# GABPB1, GA binding protein transcription factor, beta subunit 1 in Sus scrofa

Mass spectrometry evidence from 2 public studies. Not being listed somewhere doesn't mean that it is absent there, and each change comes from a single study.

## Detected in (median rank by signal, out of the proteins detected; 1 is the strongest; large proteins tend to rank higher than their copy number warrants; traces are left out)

- right ventricle: rank 3000 of 5000 (1 study)
- endometrium: rank 3200 of 5100 (1 study)
- left atrium: rank 3600 of 5200 (1 study)